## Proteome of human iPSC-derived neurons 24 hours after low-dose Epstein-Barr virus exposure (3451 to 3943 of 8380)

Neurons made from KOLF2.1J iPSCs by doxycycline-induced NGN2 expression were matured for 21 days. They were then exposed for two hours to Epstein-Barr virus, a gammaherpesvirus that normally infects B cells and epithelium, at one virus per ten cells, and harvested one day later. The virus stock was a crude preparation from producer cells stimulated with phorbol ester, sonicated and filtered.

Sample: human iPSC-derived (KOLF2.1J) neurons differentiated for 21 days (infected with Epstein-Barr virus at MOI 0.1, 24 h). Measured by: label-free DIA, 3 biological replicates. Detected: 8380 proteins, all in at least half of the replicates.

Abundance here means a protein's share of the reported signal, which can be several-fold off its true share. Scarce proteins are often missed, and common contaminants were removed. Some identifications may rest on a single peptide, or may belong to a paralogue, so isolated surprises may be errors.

3451. MRPL48 [Q96GC5]  21 ppm
3452. FNBP1 [Q96RU3]  21 ppm
3453. GTF3C4 [Q9UKN8]  21 ppm
3454. UBE2R2/CDC34 [Q712K3]  21 ppm
3455. CDK12 [Q9NYV4]  21 ppm
3456. NT5C3A [Q9H0P0]  21 ppm
3457. NADK2 [Q4G0N4]  21 ppm
3458. SIPA1L2 [Q9P2F8]  21 ppm
3459. WDR45 [Q9Y484]  21 ppm
3460. EBF3/EBF4/EBF1 [Q9H4W6]  21 ppm
3461. VMA21 [Q3ZAQ7]  21 ppm
3462. SMARCAD1 [Q9H4L7]  21 ppm
3463. ALAD [P13716]  21 ppm
3464. TMEM245 [Q9H330]  21 ppm
3465. ZZEF1 [O43149]  21 ppm
3466. TBL3 [Q12788]  21 ppm
3467. RGPD3/RGPD4 [A6NKT7]  21 ppm
3468. EGLN1 [Q9GZT9]  21 ppm
3469. ABHD6 [Q9BV23]  21 ppm
3470. SMARCD3 [Q6STE5]  21 ppm
3471. CLCN4 [P51793]  21 ppm
3472. SMARCA1 [P28370]  21 ppm
3473. CD59 [P13987]  21 ppm
3474. EMC6 [Q9BV81]  21 ppm
3475. KIF1B [O60333]  21 ppm
3476. OGDHL [Q9ULD0]  21 ppm
3477. MRPL27 [Q9P0M9]  21 ppm
3478. PPT2 [Q9UMR5]  21 ppm
3479. RBM3 [P98179]  21 ppm
3480. CCDC127 [Q96BQ5]  21 ppm
3481. METTL3 [Q86U44]  21 ppm
3482. SUPT6H [Q7KZ85]  21 ppm
3483. GOLGA7B [Q2TAP0]  21 ppm
3484. PAPOLA [P51003]  21 ppm
3485. ASCC2 [Q9H1I8]  21 ppm
3486. NUBPL [Q8TB37]  21 ppm
3487. TSC1 [Q92574]  21 ppm
3488. CDC73 [Q6P1J9]  21 ppm
3489. MPC1 [Q9Y5U8]  21 ppm
3490. SREK1 [Q8WXA9]  21 ppm
3491. SLC23A2 [Q9UGH3]  21 ppm
3492. TAMM41 [Q96BW9]  21 ppm
3493. SEH1L [Q96EE3]  21 ppm
3494. SMNDC1 [O75940]  21 ppm
3495. FBXO7 [Q9Y3I1]  21 ppm
3496. RBM22 [Q9NW64]  20 ppm
3497. ABCD1 [P33897]  20 ppm
3498. PIGT [Q969N2]  20 ppm
3499. ACSL6 [Q9UKU0]  20 ppm
3500. CD63 [P08962]  20 ppm
3501. RABGAP1L [Q5R372]  20 ppm
3502. SNX15 [Q9NRS6]  20 ppm
3503. MCCC1 [Q96RQ3]  20 ppm
3504. NELFB [Q8WX92]  20 ppm
3505. ATP2B3 [Q16720]  20 ppm
3506. TPRG1L [Q5T0D9]  20 ppm
3507. PTGR3 [Q8N4Q0]  20 ppm
3508. CLSTN3 [Q9BQT9]  20 ppm
3509. DDX50 [Q9BQ39]  20 ppm
3510. RBM15B [Q8NDT2]  20 ppm
3511. ACVR2A/ACVR2B [P27037]  20 ppm
3512. REXO2 [Q9Y3B8]  20 ppm
3513. TOP2A [P11388]  20 ppm
3514. CDKN2AIP [Q9NXV6]  20 ppm
3515. FAM50A [Q14320]  20 ppm
3516. SCO2 [O43819]  20 ppm
3517. NIPA1 [Q7RTP0]  20 ppm
3518. RPL7L1 [Q6DKI1]  20 ppm
3519. TBL2 [Q9Y4P3]  20 ppm
3520. EML6 [Q6ZMW3]  20 ppm
3521. RBBP5 [Q15291]  20 ppm
3522. MPPED2 [Q15777]  20 ppm
3523. QRICH1 [Q2TAL8]  20 ppm
3524. SLC44A2 [Q8IWA5]  20 ppm
3525. SLC35B4 [Q969S0]  20 ppm
3526. TTC7B [Q86TV6]  20 ppm
3527. SEC16A [O15027]  20 ppm
3528. LEMD2 [Q8NC56]  20 ppm
3529. PUS1 [Q9Y606]  20 ppm
3530. DHRS7B [Q6IAN0]  20 ppm
3531. TRIQK [Q629K1]  20 ppm, seen in 2 of 3
3532. UFSP2 [Q9NUQ7]  20 ppm
3533. CDK16 [Q00536]  20 ppm
3534. GDE1 [Q9NZC3]  20 ppm
3535. RSBN1 [Q5VWQ0]  20 ppm
3536. LRCH2 [Q5VUJ6]  20 ppm
3537. FTSJ3 [Q8IY81]  20 ppm
3538. PPTC7 [Q8NI37]  20 ppm
3539. VMP1 [Q96GC9]  20 ppm
3540. NIBAN2 [Q96TA1]  20 ppm
3541. ROMO1 [P60602]  20 ppm
3542. LGMN [Q99538]  20 ppm
3543. RGMA [Q96B86]  20 ppm
3544. PMM1 [Q92871]  20 ppm
3545. TMTC4 [Q5T4D3]  20 ppm
3546. SENP3 [Q9H4L4]  20 ppm
3547. NCSTN [Q92542]  20 ppm
3548. SMARCE1 [Q969G3]  20 ppm
3549. SERINC3 [Q13530]  20 ppm
3550. DCUN1D5 [Q9BTE7]  20 ppm
3551. BDH2 [Q9BUT1]  20 ppm
3552. SIRPB1/SIRPA [Q5TFQ8]  20 ppm
3553. ARL6IP4 [Q66PJ3]  20 ppm
3554. IPO13 [O94829]  20 ppm
3555. SLC25A14 [O95258]  20 ppm
3556. RGS12 [O14924]  20 ppm
3557. PLEKHA8 [Q96JA3]  20 ppm
3558. ABCD3 [P28288]  20 ppm
3559. PFDN4 [Q9NQP4]  20 ppm
3560. SLC39A6 [Q13433]  20 ppm
3561. KDELR2 [P33947]  20 ppm
3562. MMP15 [P51511]  20 ppm
3563. LNPEP [Q9UIQ6]  20 ppm
3564. ARHGAP12 [Q8IWW6]  20 ppm
3565. TRAPPC11 [Q7Z392]  20 ppm
3566. RFT1 [Q96AA3]  20 ppm
3567. GAN [Q9H2C0]  20 ppm
3568. C19orf12 [Q9NSK7]  20 ppm
3569. MSH3 [P20585]  20 ppm
3570. RASGRP2 [Q7LDG7]  20 ppm
3571. PSMG1 [O95456]  20 ppm
3572. MACROD2 [A1Z1Q3]  20 ppm
3573. ANAPC7 [Q9UJX3]  20 ppm
3574. CELF5 [Q8N6W0]  20 ppm
3575. RABL2A/RABL2B [Q9UBK7]  20 ppm
3576. ARHGAP39 [Q9C0H5]  20 ppm
3577. ARIH1 [Q9Y4X5]  20 ppm
3578. TYMS [P04818]  20 ppm
3579. COMMD2 [Q86X83]  20 ppm
3580. TMTC3 [Q6ZXV5]  20 ppm
3581. OSBPL1A [Q9BXW6]  20 ppm
3582. MRPS18A [Q9NVS2]  20 ppm
3583. VPS35L [Q7Z3J2]  20 ppm
3584. UBE2D2 [P62837]  20 ppm
3585. CSNK1G1 [Q9HCP0]  20 ppm
3586. SOS2/SOS1 [Q07890]  20 ppm
3587. SCG2 [P13521]  20 ppm
3588. OCIAD1 [Q9NX40]  20 ppm
3589. TERF2IP [Q9NYB0]  20 ppm
3590. MAGI2 [Q86UL8]  20 ppm
3591. ECHDC1 [Q9NTX5]  20 ppm
3592. PPP4R3A [Q6IN85]  20 ppm
3593. FMN2 [Q9NZ56]  20 ppm
3594. SMARCC1 [Q92922]  20 ppm
3595. PTPRD [P23468]  19 ppm
3596. TPRKB [Q9Y3C4]  19 ppm
3597. GLIPR2 [Q9H4G4]  19 ppm
3598. LIMS1 [P48059]  19 ppm
3599. DCP1A [Q9NPI6]  19 ppm
3600. ERG28 [Q9UKR5]  19 ppm
3601. PIK3C3 [Q8NEB9]  19 ppm
3602. NOP9 [Q86U38]  19 ppm
3603. WDR36 [Q8NI36]  19 ppm
3604. CPSF4 [O95639]  19 ppm
3605. LYRM7 [Q5U5X0]  19 ppm
3606. CHERP [Q8IWX8]  19 ppm
3607. OSBPL2 [Q9H1P3]  19 ppm
3608. PAAF1 [Q9BRP4]  19 ppm
3609. PAF1 [Q8N7H5]  19 ppm
3610. LMF1 [Q96S06]  19 ppm
3611. FOCAD [Q5VW36]  19 ppm
3612. TMEM184C [Q9NVA4]  19 ppm
3613. RNF2 [Q99496]  19 ppm
3614. FAM171B [Q6P995]  19 ppm
3615. VEZT [Q9HBM0]  19 ppm
3616. COX8A [P10176]  19 ppm
3617. THOC1 [Q96FV9]  19 ppm
3618. ARFGEF2 [Q9Y6D5]  19 ppm
3619. PDE4DIP [Q5VU43]  19 ppm
3620. MRPS6 [P82932]  19 ppm
3621. HMGN4 [O00479]  19 ppm
3622. CCDC92 [Q53HC0]  19 ppm
3623. ETFDH [Q16134]  19 ppm
3624. RB1CC1 [Q8TDY2]  19 ppm
3625. CDK6 [Q00534]  19 ppm
3626. TRRAP [Q9Y4A5]  19 ppm
3627. NEB/NEBL [P20929]  19 ppm
3628. TRAPPC10 [P48553]  19 ppm
3629. RTF1 [Q92541]  19 ppm
3630. OPTN [Q96CV9]  19 ppm
3631. USP4 [Q13107]  19 ppm
3632. RCC1L [Q96I51]  19 ppm
3633. UBXN7 [O94888]  19 ppm
3634. PCLO [Q9Y6V0]  19 ppm
3635. FAT3 [Q8TDW7]  19 ppm
3636. RIMOC1 [A6NDU8]  19 ppm
3637. SURF6 [O75683]  19 ppm
3638. STAT3 [P40763]  19 ppm
3639. ATP6V1F [Q16864]  19 ppm
3640. SLC25A10 [Q9UBX3]  19 ppm
3641. TELO2 [Q9Y4R8]  19 ppm
3642. DDX47 [Q9H0S4]  19 ppm
3643. FBXL15 [Q9H469]  19 ppm
3644. CMTR1 [Q8N1G2]  19 ppm
3645. DNAJB4 [Q9UDY4]  19 ppm
3646. GFOD2 [Q3B7J2]  19 ppm
3647. DESI1 [Q6ICB0]  19 ppm
3648. TRUB1 [Q8WWH5]  19 ppm
3649. CHURC1 [Q8WUH1]  19 ppm
3650. CTSA [P10619]  19 ppm
3651. PLCB3 [Q01970]  19 ppm
3652. DNAJC9 [Q8WXX5]  19 ppm
3653. RSF1 [Q96T23]  19 ppm
3654. WASH6P/WASH4P/WASH2P/… [Q9NQA3]  19 ppm
3655. MAP3K12 [Q12852]  19 ppm
3656. ADAM22 [Q9P0K1]  19 ppm
3657. CELSR3 [Q9NYQ7]  19 ppm
3658. ANAPC4 [Q9UJX5]  19 ppm
3659. SPOCK1 [Q08629]  19 ppm
3660. APIP [Q96GX9]  19 ppm
3661. NHEJ1 [Q9H9Q4]  19 ppm
3662. PTRH2 [Q9Y3E5]  19 ppm
3663. TCEAL2 [Q9H3H9]  19 ppm
3664. LETMD1 [Q6P1Q0]  19 ppm
3665. HDDC2 [Q7Z4H3]  19 ppm
3666. SELENOI [Q9C0D9]  19 ppm
3667. SLC35A4 [L0R6Q1]  19 ppm
3668. AURKAIP1 [Q9NWT8]  19 ppm
3669. CNOT7 [Q9UIV1]  19 ppm
3670. HECW2 [Q9P2P5]  19 ppm
3671. LACTB [P83111]  19 ppm
3672. TRIP12 [Q14669]  19 ppm
3673. NUP37 [Q8NFH4]  19 ppm
3674. DDX27 [Q96GQ7]  19 ppm
3675. PDCL3 [Q9H2J4]  19 ppm
3676. ELAPOR2 [A8MWY0]  19 ppm
3677. MAP7D3 [Q8IWC1]  19 ppm
3678. CLDND1 [Q9NY35]  19 ppm
3679. TRAPPC8 [Q9Y2L5]  19 ppm
3680. MTIF2 [P46199]  19 ppm
3681. YIPF4 [Q9BSR8]  19 ppm
3682. CNOT2 [Q9NZN8]  19 ppm
3683. LARP4B [Q92615]  19 ppm
3684. DPP9 [Q86TI2]  18 ppm
3685. SELENOW [P63302]  18 ppm
3686. BMS1 [Q14692]  18 ppm
3687. SETMAR [Q53H47]  18 ppm
3688. NIPSNAP3B/NIPSNAP3A [Q9BS92]  18 ppm
3689. ARHGAP17 [Q68EM7]  18 ppm
3690. EZR [P15311]  18 ppm
3691. FER/FES [P16591]  18 ppm
3692. BCAS3 [Q9H6U6]  18 ppm
3693. KIRREL3 [Q8IZU9]  18 ppm
3694. NSA2 [O95478]  18 ppm
3695. NMD3 [Q96D46]  18 ppm
3696. NOC2L [Q9Y3T9]  18 ppm
3697. FNDC3A [Q9Y2H6]  18 ppm
3698. EXTL2 [Q9UBQ6]  18 ppm
3699. PHACTR4 [Q8IZ21]  18 ppm
3700. CAPN7 [Q9Y6W3]  18 ppm
3701. SMPD3 [Q9NY59]  18 ppm
3702. M6PR [P20645]  18 ppm
3703. THOC6 [Q86W42]  18 ppm
3704. IDS [P22304]  18 ppm
3705. FRMD4A [Q9P2Q2]  18 ppm
3706. SHC3 [Q92529]  18 ppm
3707. IPO8 [O15397]  18 ppm
3708. FAM98A [Q8NCA5]  18 ppm
3709. HMGCL [P35914]  18 ppm
3710. CCDC93 [Q567U6]  18 ppm
3711. PPP3R1 [P63098]  18 ppm
3712. PCDH10 [Q9P2E7]  18 ppm
3713. AUP1 [Q9Y679]  18 ppm
3714. NT5C3B [Q969T7]  18 ppm
3715. UBQLN4 [Q9NRR5]  18 ppm
3716. RNF157/MGRN1 [Q96PX1]  18 ppm
3717. NEK1 [Q96PY6]  18 ppm
3718. RPRD2 [Q5VT52]  18 ppm
3719. PFDN2 [Q9UHV9]  18 ppm
3720. NAA40 [Q86UY6]  18 ppm
3721. FKBP5 [Q13451]  18 ppm
3722. SLC30A1 [Q9Y6M5]  18 ppm
3723. STAMBP [O95630]  18 ppm
3724. PLOD3 [O60568]  18 ppm
3725. MDK [P21741]  18 ppm
3726. PSME2 [Q9UL46]  18 ppm
3727. ZDHHC17 [Q8IUH5]  18 ppm
3728. ANKRD44/ANKRD28 [Q8N8A2]  18 ppm
3729. DPF3 [Q92784]  18 ppm
3730. HSP90AA4P [Q58FG1]  18 ppm
3731. GALC [P54803]  18 ppm
3732. SUMF2 [Q8NBJ7]  18 ppm
3733. LONRF2 [Q1L5Z9]  18 ppm
3734. PCID2 [Q5JVF3]  18 ppm
3735. SEMA7A [O75326]  18 ppm
3736. TPD52L1 [Q16890]  18 ppm
3737. CCDC43 [Q96MW1]  18 ppm
3738. COMMD5 [Q9GZQ3]  18 ppm
3739. BACE1 [P56817]  18 ppm
3740. BCCIP [Q9P287]  18 ppm
3741. SPRYD7 [Q5W111]  18 ppm
3742. ZNF598 [Q86UK7]  18 ppm
3743. PHLDB1 [Q86UU1]  18 ppm
3744. ALDH16A1 [Q8IZ83]  18 ppm
3745. SYT17 [Q9BSW7]  18 ppm
3746. BTAF1 [O14981]  18 ppm
3747. USP8 [P40818]  18 ppm
3748. CACNA1E [Q15878]  18 ppm
3749. LMTK3 [Q96Q04]  18 ppm
3750. ITGA3 [P26006]  18 ppm
3751. INTS3 [Q68E01]  18 ppm
3752. TSPAN7 [P41732]  18 ppm
3753. C2orf69 [Q8N8R5]  18 ppm
3754. AP4E1 [Q9UPM8]  18 ppm
3755. GM2A [P17900]  18 ppm
3756. CNOT10 [Q9H9A5]  18 ppm
3757. AQR [O60306]  18 ppm
3758. MOCS3 [O95396]  18 ppm
3759. MRAS [O14807]  18 ppm
3760. EPHA4 [P54764]  18 ppm
3761. SORBS1 [Q9BX66]  18 ppm
3762. RCL1 [Q9Y2P8]  18 ppm
3763. LYSMD1/LYSMD2 [Q96S90]  18 ppm
3764. CEBPZ [Q03701]  18 ppm
3765. LIMK1 [P53667]  18 ppm
3766. FKBP10 [Q96AY3]  18 ppm
3767. GK/GK3 [P32189]  18 ppm
3768. NACC1 [Q96RE7]  18 ppm
3769. ADSS1 [Q8N142]  18 ppm
3770. LZTS1 [Q9Y250]  18 ppm
3771. CBARP [Q8N350]  18 ppm
3772. PTGR2 [Q8N8N7]  18 ppm
3773. TRIM33 [Q9UPN9]  18 ppm
3774. DDX20 [Q9UHI6]  18 ppm
3775. NUFIP2 [Q7Z417]  18 ppm
3776. MTR [Q99707]  18 ppm
3777. LRWD1 [Q9UFC0]  18 ppm
3778. BACH2 [Q9BYV9]  18 ppm
3779. PALS2 [Q9NZW5]  18 ppm
3780. AP4S1 [Q9Y587]  18 ppm
3781. NAPRT [Q6XQN6]  18 ppm
3782. SYNRG [Q9UMZ2]  18 ppm
3783. SLC7A14 [Q8TBB6]  18 ppm
3784. PTRHD1 [Q6GMV3]  18 ppm
3785. FUBP3 [Q96I24]  18 ppm
3786. GOPC [Q9HD26]  18 ppm
3787. PTGFRN [Q9P2B2]  18 ppm
3788. MFN1 [Q8IWA4]  18 ppm
3789. STXBP5 [Q5T5C0]  18 ppm
3790. ZMIZ1 [Q9ULJ6]  18 ppm
3791. MTMR6 [Q9Y217]  18 ppm
3792. ATG9A [Q7Z3C6]  18 ppm
3793. MAK16 [Q9BXY0]  18 ppm
3794. TLCD3B [Q71RH2]  18 ppm
3795. WASHC2A/WASHC2C [Q641Q2]  18 ppm
3796. AS3MT [Q9HBK9]  17 ppm
3797. ASTN1 [O14525]  17 ppm
3798. MAD2L1 [Q13257]  17 ppm
3799. HECTD1 [Q9ULT8]  17 ppm
3800. LRCH1 [Q9Y2L9]  17 ppm
3801. CWC27 [Q6UX04]  17 ppm
3802. PRKAB2/PRKAB1 [O43741]  17 ppm
3803. LRRC4 [Q9HBW1]  17 ppm
3804. NUP153 [P49790]  17 ppm
3805. HEXB [P07686]  17 ppm
3806. APBA2 [Q99767]  17 ppm
3807. PLEKHA1 [Q9HB21]  17 ppm
3808. RBSN [Q9H1K0]  17 ppm
3809. LMNA [P02545]  17 ppm
3810. RABL3 [Q5HYI8]  17 ppm
3811. ACAP3 [Q96P50]  17 ppm
3812. CCDC51 [Q96ER9]  17 ppm
3813. MAP7D2 [Q96T17]  17 ppm
3814. AKR1B15/AKR1B10 [C9JRZ8]  17 ppm
3815. MRPS26 [Q9BYN8]  17 ppm
3816. B4GALNT1 [Q00973]  17 ppm
3817. RAD21 [O60216]  17 ppm
3818. TMEM41B [Q5BJD5]  17 ppm
3819. PAM [P19021]  17 ppm
3820. ADGRL1 [O94910]  17 ppm
3821. GTPBP3 [Q969Y2]  17 ppm
3822. IMP3 [Q9NV31]  17 ppm
3823. PRKD3/PRKD2 [O94806]  17 ppm
3824. TMEM87A [Q8NBN3]  17 ppm
3825. CACNA1B [Q00975]  17 ppm
3826. HOMER3 [Q9NSC5]  17 ppm
3827. PSMG2 [Q969U7]  17 ppm
3828. SLIT2 [O94813]  17 ppm
3829. B3GALT6 [Q96L58]  17 ppm
3830. CBR3 [O75828]  17 ppm, seen in 2 of 3
3831. BOP1 [Q14137]  17 ppm
3832. GTF2B [Q00403]  17 ppm
3833. COMMD4 [Q9H0A8]  17 ppm
3834. MAPK9 [P45984]  17 ppm
3835. SPNS1 [Q9H2V7]  17 ppm
3836. IQGAP1 [P46940]  17 ppm
3837. TIMM21 [Q9BVV7]  17 ppm
3838. HS1BP3 [Q53T59]  17 ppm
3839. GPR89A/GPR89B [B7ZAQ6]  17 ppm
3840. PHC2 [Q8IXK0]  17 ppm
3841. SEL1L [Q9UBV2]  17 ppm
3842. CTCF [P49711]  17 ppm
3843. PRRC1 [Q96M27]  17 ppm
3844. NOL6 [Q9H6R4]  17 ppm
3845. CRTC1 [Q6UUV9]  17 ppm
3846. RIOK3 [O14730]  17 ppm
3847. SLC25A36 [Q96CQ1]  17 ppm
3848. CDK1 [P06493]  17 ppm
3849. PGBD5 [Q8N414]  17 ppm
3850. ADPGK [Q9BRR6]  17 ppm
3851. HMGN1 [P05114]  17 ppm
3852. WASH2P/WASH3P/WASHC1 [Q6VEQ5]  17 ppm
3853. KYAT1 [Q16773]  17 ppm
3854. SCO1 [O75880]  17 ppm
3855. ASL [P04424]  17 ppm
3856. PDS5A [Q29RF7]  17 ppm
3857. TST [Q16762]  17 ppm
3858. KLHL22 [Q53GT1]  17 ppm
3859. RBM42 [Q9BTD8]  17 ppm
3860. PLOD1 [Q02809]  17 ppm
3861. SMG1 [Q96Q15]  17 ppm
3862. NME2P1 [O60361]  17 ppm
3863. PLEKHA6 [Q9Y2H5]  17 ppm
3864. TP53RK [Q96S44]  17 ppm
3865. MARS2 [Q96GW9]  17 ppm
3866. GNB4 [Q9HAV0]  17 ppm
3867. ARL6 [Q9H0F7]  17 ppm
3868. LRFN1 [Q9P244]  17 ppm
3869. BROX [Q5VW32]  17 ppm
3870. NKIRAS1 [Q9NYS0]  17 ppm
3871. FBXL19 [Q6PCT2]  17 ppm
3872. TARBP2 [Q15633]  17 ppm
3873. RBMS1 [P29558]  17 ppm
3874. OVCA2 [Q8WZ82]  17 ppm
3875. GNAL [P38405]  17 ppm
3876. WNK1 [Q9H4A3]  17 ppm
3877. MORF4L1 [Q9UBU8]  17 ppm
3878. USP48 [Q86UV5]  17 ppm
3879. TSNAX [Q99598]  17 ppm
3880. PML [P29590]  17 ppm
3881. PLXNB2 [O15031]  17 ppm
3882. TRAPPC14 [Q8WVR3]  17 ppm
3883. RAPGEF2 [Q9Y4G8]  17 ppm
3884. TSC22D2 [O75157]  17 ppm
3885. UCK1/UCK2 [Q9HA47]  17 ppm
3886. DENND10/DENND10P1 [Q8TCE6]  17 ppm
3887. DNAJC3 [Q13217]  17 ppm
3888. CTTNBP2NL [Q9P2B4]  17 ppm
3889. PRKY/PRKX [O43930]  17 ppm
3890. TBC1D10A [Q9BXI6]  17 ppm
3891. DACT3 [Q96B18]  17 ppm
3892. NR2F6 [P10588]  17 ppm
3893. FUNDC2 [Q9BWH2]  17 ppm
3894. RAB15 [P59190]  17 ppm
3895. GPRIN3 [Q6ZVF9]  17 ppm
3896. ZNF428 [Q96B54]  17 ppm
3897. TXNDC12 [O95881]  17 ppm
3898. PANK3/PANK2 [Q9H999]  17 ppm
3899. PURB [Q96QR8]  17 ppm
3900. CPLX2 [Q6PUV4]  17 ppm
3901. PSMD9 [O00233]  17 ppm
3902. WRNIP1 [Q96S55]  17 ppm
3903. RFC3 [P40938]  17 ppm
3904. MOSPD2 [Q8NHP6]  17 ppm
3905. RRP1 [P56182]  17 ppm
3906. FKBP7 [Q9Y680]  17 ppm
3907. PRSS12 [P56730]  17 ppm
3908. FBXO30 [Q8TB52]  17 ppm
3909. PHAF1 [Q9BSU1]  17 ppm
3910. CTNNA1 [P35221]  17 ppm
3911. ZFPL1 [O95159]  16 ppm
3912. PGM2 [Q96G03]  16 ppm
3913. AIG1 [Q9NVV5]  16 ppm
3914. UBAC2 [Q8NBM4]  16 ppm
3915. CEMIP2 [Q9UHN6]  16 ppm
3916. ELOVL4 [Q9GZR5]  16 ppm
3917. CIAO2B [Q9Y3D0]  16 ppm
3918. NTRK3/NTRK2 [Q16288]  16 ppm
3919. SCFD2 [Q8WU76]  16 ppm
3920. MPP1 [Q00013]  16 ppm
3921. SLC1A5 [Q15758]  16 ppm
3922. MTHFR [P42898]  16 ppm
3923. SIN3A [Q96ST3]  16 ppm
3924. MLLT11 [Q13015]  16 ppm
3925. LMF2 [Q9BU23]  16 ppm
3926. SH3GL2 [Q99962]  16 ppm
3927. ZYX [Q15942]  16 ppm
3928. SNX11 [Q9Y5W9]  16 ppm
3929. SH2D3C [Q8N5H7]  16 ppm
3930. GDAP2 [Q9NXN4]  16 ppm
3931. SAP30BP [Q9UHR5]  16 ppm
3932. RNF123 [Q5XPI4]  16 ppm
3933. FRMD3 [A2A2Y4]  16 ppm
3934. SLC38A2 [Q96QD8]  16 ppm
3935. YIPF3 [Q9GZM5]  16 ppm
3936. MT-CO3 [P00414]  16 ppm
3937. LTN1 [O94822]  16 ppm
3938. ECEL1 [O95672]  16 ppm
3939. DCK [P27707]  16 ppm
3940. DLG5 [Q8TDM6]  16 ppm
3941. GPAT4 [Q86UL3]  16 ppm
3942. GREB1 [Q4ZG55]  16 ppm
3943. TRIM21 [P19474]  16 ppm